## Metabolites identified in human stool from a rotavirus vaccine cohort by reversed-phase LC-MS/MS

Stool from people who had received an oral rotavirus vaccine was extracted with methanol and analysed by C18 reversed-phase liquid chromatography with positive-mode tandem mass spectrometry. The donors included both vaccine responders and non-responders, with differing recent antibiotic use, and all were pooled here. Compounds were named by matching fragment spectra to reference libraries, so the list covers only a small part of what stool contains.

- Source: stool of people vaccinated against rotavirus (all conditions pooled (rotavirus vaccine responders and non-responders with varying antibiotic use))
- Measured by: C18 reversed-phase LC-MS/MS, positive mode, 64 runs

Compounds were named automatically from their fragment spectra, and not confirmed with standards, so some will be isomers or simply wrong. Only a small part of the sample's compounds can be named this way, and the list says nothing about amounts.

Azelaic acid: seen in 48 of 64 runs; Indolelactic acid: seen in 26 of 64 runs; Tyrosyl-proline: seen in 17 of 64 runs; N,N'-Diacetylcadaverine: seen in 15 of 64 runs; Tyrosine: seen in 15 of 64 runs; Tryptophan: seen in 10 of 64 runs; Pantothenic acid: seen in 7 of 64 runs; Cholic acid: seen in 6 of 64 runs; Chlorpheniramine: seen in 5 of 64 runs; Salbutamol: seen in 4 of 64 runs.

Several compounds reflect gut microbial metabolism: indolelactic acid is a bacterial product of tryptophan, and N,N'-diacetylcadaverine derives from cadaverine, which bacteria make by decarboxylating lysine. Cholic acid is a primary bile acid secreted by the liver. The antihistamine chlorpheniramine and the bronchodilator salbutamol most likely come from medicines taken by some donors.